== OPG099 Entry-fusion complex associated protein OPG095 in Vaccinia virus ==

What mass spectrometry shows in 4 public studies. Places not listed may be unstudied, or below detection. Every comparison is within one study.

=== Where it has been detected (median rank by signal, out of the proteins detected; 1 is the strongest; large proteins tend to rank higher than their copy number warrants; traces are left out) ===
- HFFF-TERT fibroblasts (Homo sapiens with Vaccinia virus): no. 1800 of 6500 (2 studies, 1500 to 2200)
- THP-1 macrophages (Homo sapiens with Vaccinia virus): no. 2700 of 7200 (1 study)

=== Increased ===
- human HFFF-TERT fibroblasts | vaccinia virus 12 h vs 18 h mock | 20x (n=3)
- human HFFF-TERT fibroblasts | vaccinia virus 18 h vs 18 h mock | 27x (n=3)
- human HFFF-TERT fibroblasts, cell-surface glycoprotein enrichment | vaccinia virus infection (18 h) vs mock | 13x (n=2)
- human HFFF-TERT telomerase-immortalised foreskin fibroblasts | MVA infection (2 h) vs mock-infected | 15x (n=2)
- human HFFF-TERT telomerase-immortalised foreskin fibroblasts | MVA infection (4 h) vs mock-infected | 13x (n=2)
- human HFFF-TERT telomerase-immortalised foreskin fibroblasts | MVA infection (8 h) vs mock-infected | 14x (n=2)
- human HFFF-TERT telomerase-immortalised foreskin fibroblasts | MVA infection (12 h) vs mock-infected | 14x (n=2); this study has 2 more such comparisons
- human PANC-1 pancreatic carcinoma cells | vvDD-IL15 vaccinia virus infection vs mock | 3.7x (n=4)
- human PANC-1 pancreatic carcinoma cells | vvDD-IL2 vaccinia virus infection vs mock | 2.9x (n=4)
- PMA-differentiated human THP-1 macrophages | MVA infection (4 h) vs mock-infected (4 h) | 26x (n=2)
- PMA-differentiated human THP-1 macrophages | MVA infection (12 h) vs mock-infected (12 h) | 53x (n=2)
- PMA-differentiated human THP-1 macrophages | MVA infection with cytosine arabinoside (12 h) vs mock-infected (12 h) | 34x (n=2)
- PMA-differentiated human THP-1 macrophages | heat-inactivated MVA (12 h) vs mock-infected (12 h) | 15x (n=2)

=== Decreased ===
- human HFFF-TERT fibroblasts | MG132 (from 2 h after infection) vs no MG132, in vaccinia virus infection at 12 h | 1.6x (n=3)

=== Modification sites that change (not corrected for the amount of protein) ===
- S117 phosphorylation (P68623): human PANC-1 pancreatic carcinoma cells | vvDD-IL2 vaccinia virus infection vs mock | 2.9x higher (n=4)
- S121 phosphorylation (P68623): human PANC-1 pancreatic carcinoma cells | vvDD-IL2 vaccinia virus infection vs mock | 2.2x higher (n=4)
- S142 phosphorylation (P07612): human PANC-1 pancreatic carcinoma cells | vvDD-IL2 vaccinia virus infection vs mock | 2.3x higher (n=4)
- T245 phosphorylation (P07612): human PANC-1 pancreatic carcinoma cells | vvDD-IL2 vaccinia virus infection vs mock | 1.6x higher (n=4)